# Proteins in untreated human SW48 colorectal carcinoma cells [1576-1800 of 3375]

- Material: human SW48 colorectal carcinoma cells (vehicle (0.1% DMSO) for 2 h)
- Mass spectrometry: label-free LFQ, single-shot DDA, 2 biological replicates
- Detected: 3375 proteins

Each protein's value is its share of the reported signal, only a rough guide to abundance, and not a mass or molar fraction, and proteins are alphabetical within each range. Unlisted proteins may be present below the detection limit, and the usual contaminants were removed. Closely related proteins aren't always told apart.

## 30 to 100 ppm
AAMP (Angio-associated migratory cell protein) [Q13685]; AARSD1 (Alanyl-tRNA editing protein Aarsd1) [Q9BTE6]; ABI1 (Abl interactor 1) [Q8IZP0]; ACAA2 (3-ketoacyl-CoA thiolase, mitochondrial) [P42765]; ACOT9 (Acyl-coenzyme A thioesterase 9, mitochondrial) [Q9Y305]; ACSL1 (Long-chain-fatty-acid--CoA ligase 1) [P33121]; ACSL4 (Long-chain-fatty-acid--CoA ligase 4) [O60488]; ADRM1 (Proteasomal ubiquitin receptor ADRM1) [Q16186]; ALDH4A1 (Delta-1-pyrroline-5-carboxylate dehydrogenase, mitochondrial) [P30038]; ANKFY1 (Rabankyrin-5) [Q9P2R3]; AP3M1 (AP-3 complex subunit mu-1) [Q9Y2T2]; ARFGAP2 (ADP-ribosylation factor GTPase-activating protein 2) [Q8N6H7]; ARHGEF7 (Rho guanine nucleotide exchange factor 7) [Q14155]; ARL1 (ADP-ribosylation factor-like protein 1) [P40616]; ARL8B (ADP-ribosylation factor-like protein 8B) [Q9NVJ2]; ARPC1A (Actin-related protein 2/3 complex subunit 1A) [Q92747]; ARPC5L (Actin-related protein 2/3 complex subunit 5-like protein) [Q9BPX5]; ATP5MK (ATP synthase F(0) complex subunit k, mitochondrial) [Q96IX5]; ATP6V1G1 (V-type proton ATPase subunit G 1) [O75348]; BAG5 (BAG family molecular chaperone regulator 5) [Q9UL15]; BAIAP2 (BAR/IMD domain-containing adapter protein 2) [Q9UQB8].
BAX (Apoptosis regulator BAX) [Q07812]; BCKDHA (2-oxoisovalerate dehydrogenase subunit alpha, mitochondrial) [P12694]; BUD31 (Protein BUD31 homolog) [P41223]; CASP3 (Caspase-3) [P42574]; CBX1 (Chromobox protein homolog 1) [P83916]; CCDC86 (Coiled-coil domain-containing protein 86) [Q9H6F5]; CD2BP2 (CD2 antigen cytoplasmic tail-binding protein 2) [O95400]; CDK5 (Cyclin-dependent kinase 5) [Q00535]; CHMP5 (Charged multivesicular body protein 5) [Q9NZZ3]; CHTOP (Chromatin target of PRMT1 protein) [Q9Y3Y2]; CLNS1A (Methylosome subunit pICln) [P54105]; CLPB (Mitochondrial disaggregase) [Q9H078]; CLPP (ATP-dependent Clp protease proteolytic subunit, mitochondrial) [Q16740]; CNP (2',3'-cyclic-nucleotide 3'-phosphodiesterase) [P09543]; COA6 (Cytochrome c oxidase assembly factor 6 homolog) [Q5JTJ3]; COPS7B (COP9 signalosome complex subunit 7b) [Q9H9Q2]; COPS8 (COP9 signalosome complex subunit 8) [Q99627]; COX17 (Cytochrome c oxidase copper chaperone) [Q14061]; CPT2 (Carnitine O-palmitoyltransferase 2, mitochondrial) [P23786]; CTBP2 (C-terminal-binding protein 2) [P56545]; CUL4B (Cullin-4B) [Q13620].
DCTD (Deoxycytidylate deaminase) [P32321]; DDX24 (ATP-dependent RNA helicase DDX24) [Q9GZR7]; DDX49 (Probable ATP-dependent RNA helicase DDX49) [Q9Y6V7]; DDX56 (Probable ATP-dependent RNA helicase DDX56) [Q9NY93]; DHRS7 (Dehydrogenase/reductase SDR family member 7) [Q9Y394]; DNAJC7 (DnaJ homolog subfamily C member 7) [Q99615]; DNMT1 (DNA (cytosine-5)-methyltransferase 1) [P26358]; DSC2 (Desmocollin-2) [Q02487]; EHD4 (EH domain-containing protein 4) [Q9H223]; EIF2B2 (Translation initiation factor eIF2B subunit beta) [P49770]; EMD (Emerin) [P50402]; EMG1 (Ribosomal RNA small subunit methyltransferase NEP1) [Q92979]; ENY2 (Transcription and mRNA export factor ENY2) [Q9NPA8]; EPHA1 (Ephrin type-A receptor 1) [P21709]; EPS8L2 (Epidermal growth factor receptor kinase substrate 8-like protein 2) [Q9H6S3]; F11R (Junctional adhesion molecule A) [Q9Y624]; FAF2 (FAS-associated factor 2) [Q96CS3]; FAM162A (Protein FAM162A) [Q96A26]; FAM3C (Protein FAM3C) [Q92520]; FKBP2 (Peptidyl-prolyl cis-trans isomerase FKBP2) [P26885]; FKBP9 (Peptidyl-prolyl cis-trans isomerase FKBP9) [O95302].
FLII (Protein flightless-1 homolog) [Q13045]; GAK (Cyclin-G-associated kinase) [O14976]; GBE1 (1,4-alpha-glucan-branching enzyme) [Q04446]; GCA (Grancalcin) [P28676]; GCLM (Glutamate--cysteine ligase regulatory subunit) [P48507]; GIGYF2 (GRB10-interacting GYF protein 2) [Q6Y7W6]; GIPC1 (PDZ domain-containing protein GIPC1) [O14908]; GIT1 (ARF GTPase-activating protein GIT1) [Q9Y2X7]; GLB1 (Beta-galactosidase) [P16278]; GLRX5 (Glutaredoxin-related protein 5, mitochondrial) [Q86SX6]; GMPPB (Mannose-1-phosphate guanylyltransferase catalytic subunit beta) [Q9Y5P6]; GNA11 (Guanine nucleotide-binding protein subunit alpha-11) [P29992]; GNAI3 (Guanine nucleotide-binding protein G(i) subunit alpha-3) [P08754]; GNL1 (Guanine nucleotide-binding protein-like 1) [P36915]; GPKOW (G-patch domain and KOW motifs-containing protein) [Q92917]; GPR15 (G-protein coupled receptor 15) [P49685]; GPRC5A (Retinoic acid-induced protein 3) [Q8NFJ5]; GTF2F1 (General transcription factor IIF subunit 1) [P35269]; GYS1 (Glycogen [starch] synthase, muscle) [P13807]; H1-4 (Histone H1.4) [P10412]; HBS1L (HBS1-like protein) [Q9Y450].
HIBADH (3-hydroxyisobutyrate dehydrogenase, mitochondrial) [P31937]; HINT2 (Adenosine 5'-monophosphoramidase HINT2) [Q9BX68]; HMBS (Porphobilinogen deaminase) [P08397]; HMGN1 (Non-histone chromosomal protein HMG-14) [P05114]; HMGN3 (High mobility group nucleosome-binding domain-containing protein 3) [Q15651]; HSPBP1 (Hsp70-binding protein 1) [Q9NZL4]; HTATIP2 (Protein HTATIP2) [Q9BUP3]; IGBP1 (Immunoglobulin-binding protein 1) [P78318]; ILK (Scaffold protein ILK) [Q13418]; IST1 (IST1 homolog) [P53990]; ITGA2 (Integrin alpha-2) [P17301]; KIF11 (Kinesin-like protein KIF11) [P52732]; KPNA3 (Importin subunit alpha-4) [O00505]; L2HGDH (L-2-hydroxyglutarate dehydrogenase, mitochondrial) [Q9H9P8]; LAMTOR1 (Ragulator complex protein LAMTOR1) [Q6IAA8]; LARP1 (La-related protein 1) [Q6PKG0]; LAS1L (Ribosomal biogenesis protein LAS1L) [Q9Y4W2]; LPP (Lipoma-preferred partner) [Q93052]; LRPAP1 (Alpha-2-macroglobulin receptor-associated protein) [P30533]; LSR (Lipolysis-stimulated lipoprotein receptor) [Q86X29]; MACF1 (Microtubule-actin cross-linking factor 1, isoforms 1/2/3/4/5) [Q9UPN3].
MAK16 (Protein MAK16 homolog) [Q9BXY0]; MCCC1 (Methylcrotonoyl-CoA carboxylase subunit alpha, mitochondrial) [Q96RQ3]; MCMBP (Mini-chromosome maintenance complex-binding protein) [Q9BTE3]; MEPCE (7SK snRNA methylphosphate capping enzyme) [Q7L2J0]; MPST (3-mercaptopyruvate sulfurtransferase) [P25325]; MRPL11 (Large ribosomal subunit protein uL11m) [Q9Y3B7]; MRPL37 (Large ribosomal subunit protein mL37) [Q9BZE1]; MRPS34 (Small ribosomal subunit protein mS34) [P82930]; MRPS9 (Small ribosomal subunit protein uS9m) [P82933]; NAPRT (Nicotinate phosphoribosyltransferase) [Q6XQN6]; NDRG1 (Protein NDRG1) [Q92597]; NDUFA10 (NADH dehydrogenase [ubiquinone] 1 alpha subcomplex subunit 10, mitochondrial) [O95299]; NDUFA9 (NADH dehydrogenase [ubiquinone] 1 alpha subcomplex subunit 9, mitochondrial) [Q16795]; NDUFB10 (NADH dehydrogenase [ubiquinone] 1 beta subcomplex subunit 10) [O96000]; NDUFS3 (NADH dehydrogenase [ubiquinone] iron-sulfur protein 3, mitochondrial) [O75489]; NDUFS6 (NADH dehydrogenase [ubiquinone] iron-sulfur protein 6, mitochondrial) [O75380]; NDUFV1 (NADH dehydrogenase [ubiquinone] flavoprotein 1, mitochondrial) [P49821]; NDUFV2 (NADH dehydrogenase [ubiquinone] flavoprotein 2, mitochondrial) [P19404]; NHERF2 (Na(+)/H(+) exchange regulatory cofactor NHE-RF2) [Q15599]; NIFK (MKI67 FHA domain-interacting nucleolar phosphoprotein) [Q9BYG3]; NOL9 (Polynucleotide 5'-hydroxyl-kinase NOL9) [Q5SY16].
NOP10 (H/ACA ribonucleoprotein complex subunit 3) [Q9NPE3]; NOSIP (Nitric oxide synthase-interacting protein) [Q9Y314]; NT5DC1 (5'-nucleotidase domain-containing protein 1) [Q5TFE4]; NTMT1 (N-terminal Xaa-Pro-Lys N-methyltransferase 1) [Q9BV86]; NUBP2 (Cytosolic Fe-S cluster assembly factor NUBP2) [Q9Y5Y2]; NUDCD2 (NudC domain-containing protein 2) [Q8WVJ2]; NUDT4 (Diphosphoinositol polyphosphate phosphohydrolase 2) [Q9NZJ9]; NUP107 (Nuclear pore complex protein Nup107) [P57740]; NUP160 (Nuclear pore complex protein Nup160) [Q12769]; NUP35 (Nucleoporin NUP35) [Q8NFH5]; NUP37 (Nucleoporin Nup37) [Q8NFH4]; NUP54 (Nucleoporin p54) [Q7Z3B4]; NUP88 (Nuclear pore complex protein Nup88) [Q99567]; OCIAD1 (OCIA domain-containing protein 1) [Q9NX40]; OGA (Protein O-GlcNAcase) [O60502]; PAK1 (Serine/threonine-protein kinase PAK 1) [Q13153]; PAPOLA (Poly(A) polymerase alpha) [P51003]; PARN (Poly(A)-specific ribonuclease PARN) [O95453]; PBDC1 (Protein PBDC1) [Q9BVG4]; PDCD10 (Programmed cell death protein 10) [Q9BUL8]; PGP (Glycerol-3-phosphate phosphatase) [A6NDG6].
PGRMC1 (Membrane-associated progesterone receptor component 1) [O00264]; PIP4K2C (Phosphatidylinositol 5-phosphate 4-kinase type-2 gamma) [Q8TBX8]; PLBD2 (Putative phospholipase B-like 2) [Q8NHP8]; PNPO (Pyridoxine-5'-phosphate oxidase) [Q9NVS9]; POFUT1 (GDP-fucose protein O-fucosyltransferase 1) [Q9H488]; POLDIP2 (Polymerase delta-interacting protein 2) [Q9Y2S7]; POLR1D (DNA-directed RNA polymerases I and III subunit RPAC2) [P0DPB6]; PON2 (Serum paraoxonase/arylesterase 2) [Q15165]; POP1 (Ribonucleases P/MRP protein subunit POP1) [Q99575]; PPIL4 (Peptidyl-prolyl cis-trans isomerase-like 4) [Q8WUA2]; PPME1 (Protein phosphatase methylesterase 1) [Q9Y570]; PPP1R14B (Protein phosphatase 1 regulatory subunit 14B) [Q96C90]; PPP2R1B (Serine/threonine-protein phosphatase 2A 65 kDa regulatory subunit A beta isoform) [P30154]; PPP2R5D (Serine/threonine-protein phosphatase 2A 56 kDa regulatory subunit delta isoform) [Q14738]; PPP3CA (Protein phosphatase 3 catalytic subunit alpha) [Q08209]; PPP6C (Serine/threonine-protein phosphatase 6 catalytic subunit) [O00743]; PPP6R3 (Serine/threonine-protein phosphatase 6 regulatory subunit 3) [Q5H9R7]; PPT1 (Palmitoyl-protein thioesterase 1) [P50897]; PRKRA (Interferon-inducible double-stranded RNA-dependent protein kinase activator A) [O75569]; PRPF31 (U4/U6 small nuclear ribonucleoprotein Prp31) [Q8WWY3]; PTCD3 (Small ribosomal subunit protein mS39) [Q96EY7].
PTPN23 (Tyrosine-protein phosphatase non-receptor type 23) [Q9H3S7]; PUM1 (Pumilio homolog 1) [Q14671]; RAB21 (Ras-related protein Rab-21) [Q9UL25]; RAD50 (DNA repair protein RAD50) [Q92878]; RAVER1 (Ribonucleoprotein PTB-binding 1) [Q8IY67]; RBBP9 (Serine hydrolase RBBP9) [O75884]; RBM10 (RNA-binding protein 10) [P98175]; RBM47 (RNA-binding protein 47) [A0AV96]; RBX1 (E3 ubiquitin-protein ligase RBX1) [P62877]; RCN2 (Reticulocalbin-2) [Q14257]; RFC3 (Replication factor C subunit 3) [P40938]; RIF1 (Telomere-associated protein RIF1) [Q5UIP0]; RNF20 (E3 ubiquitin-protein ligase BRE1A) [Q5VTR2]; RNMT (mRNA cap guanine-N(7) methyltransferase) [O43148]; RPF2 (Ribosome production factor 2 homolog) [Q9H7B2]; RTF1 (RNA polymerase-associated protein RTF1 homolog) [Q92541]; S100A14 (Protein S100-A14) [Q9HCY8]; SACM1L (Phosphatidylinositol-3-phosphatase SAC1) [Q9NTJ5]; SAMHD1 (Deoxynucleoside triphosphate triphosphohydrolase SAMHD1) [Q9Y3Z3]; SAMM50 (Sorting and assembly machinery component 50 homolog) [Q9Y512]; SEC23IP (SEC23-interacting protein) [Q9Y6Y8].
SEH1L (Nucleoporin SEH1) [Q96EE3]; SKIC8 (Superkiller complex protein 8) [Q9GZS3]; SLC4A1AP (Kanadaptin) [Q9BWU0]; SMARCC1 (SWI/SNF complex subunit SMARCC1) [Q92922]; SMC4 (Structural maintenance of chromosomes protein 4) [Q9NTJ3]; SNRPB2 (U2 small nuclear ribonucleoprotein B'') [P08579]; SNRPE (Small nuclear ribonucleoprotein E) [P62304]; SRP9 (Signal recognition particle 9 kDa protein) [P49458]; STAG2 (Cohesin subunit SA-2) [Q8N3U4]; STK39 (STE20/SPS1-related proline-alanine-rich protein kinase) [Q9UEW8]; STUB1 (E3 ubiquitin-protein ligase CHIP) [Q9UNE7]; SUPT5H (Transcription elongation factor SPT5) [O00267]; TACO1 (Translational activator of cytochrome c oxidase 1) [Q9BSH4]; TAX1BP3 (Tax1-binding protein 3) [O14907]; TBCB (Tubulin-folding cofactor B) [Q99426]; THOC3 (THO complex subunit 3) [Q96J01]; THYN1 (Thymocyte nuclear protein 1) [Q9P016]; TIMM9 (Mitochondrial import inner membrane translocase subunit Tim9) [Q9Y5J7]; TNS3 (Tensin-3) [Q68CZ2]; TPP1 (Tripeptidyl-peptidase 1) [O14773]; TSR1 (Pre-rRNA-processing protein TSR1 homolog) [Q2NL82].
TUBG1/TUBG2 (Tubulin gamma-1 chain) [P23258]; UBA5 (Ubiquitin-like modifier-activating enzyme 5) [Q9GZZ9]; UBLCP1 (Ubiquitin-like domain-containing CTD phosphatase 1) [Q8WVY7]; UBR7 (Putative E3 ubiquitin-protein ligase UBR7) [Q8N806]; UBXN1 (UBX domain-containing protein 1) [Q04323]; UNC119B (Protein unc-119 homolog B) [A6NIH7]; UTP15 (U3 small nucleolar RNA-associated protein 15 homolog) [Q8TED0]; UTP18 (U3 small nucleolar RNA-associated protein 18 homolog) [Q9Y5J1]; VPS4A (Vacuolar protein sorting-associated protein 4A) [Q9UN37]; WDR3 (WD repeat-containing protein 3) [Q9UNX4]; YARS2 (Tyrosine--tRNA ligase, mitochondrial) [Q9Y2Z4]; YKT6 (Synaptobrevin homolog YKT6) [O15498]; YTHDF3 (YTH domain-containing family protein 3) [Q7Z739]; ZC3H15 (Zinc finger CCCH domain-containing protein 15) [Q8WU90]; ZMPSTE24 (CAAX prenyl protease 1 homolog) [O75844].